**Osmotic stress (300 mM mannitol, 12 h) versus control in Arabidopsis thaliana Col-0 seedling roots**

Col-0 seedlings were grown vertically on half-strength MS agar. They were then transferred either to plates containing 300 mM mannitol or to fresh control plates, and roots were collected 12 hours later. Mannitol is a poorly metabolised sugar alcohol that lowers the water potential of the medium, so it imposes osmotic stress without the ionic component of salt.

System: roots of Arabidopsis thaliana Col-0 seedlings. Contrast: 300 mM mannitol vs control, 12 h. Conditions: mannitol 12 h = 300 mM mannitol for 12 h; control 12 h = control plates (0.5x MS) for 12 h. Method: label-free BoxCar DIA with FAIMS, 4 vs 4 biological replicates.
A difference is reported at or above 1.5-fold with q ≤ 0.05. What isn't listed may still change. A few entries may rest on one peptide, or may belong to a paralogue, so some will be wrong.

Of 7723 proteins tested, 3 were higher and none lower in “mannitol 12 h” than in “control 12 h”.

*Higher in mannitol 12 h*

| Gene name | Accession | Name | Fold change | q |
| --- | --- | --- | --- | --- |
| ADH1 | P06525 | Alcohol dehydrogenase class-P | 2.7× | 0.006 |
| FMOGS-OX4 | Q93Y23 | Flavin-containing monooxygenase FMO GS-OX4 | 2.5× | 0.006 |
| SUS1 | P49040 | Sucrose synthase 1 | 1.9× | 0.01 |

Proteins that increase significantly include alcohol dehydrogenase (ADH1) and sucrose synthase 1 (SUS1). Both are known to respond to dehydration and low-oxygen signalling, and both feed fermentative sugar metabolism.